Title: Felis catus GLS (glutaminase) [A0ABI7ZHV7]

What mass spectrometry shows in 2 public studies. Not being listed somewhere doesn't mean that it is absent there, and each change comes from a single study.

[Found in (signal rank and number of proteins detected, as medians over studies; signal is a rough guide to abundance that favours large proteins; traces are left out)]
- brain; #150 of 1300 (1 study)
- renal cortex; #360 of 2600 (1 study)
- renal medulla; #400 of 2400 (1 study)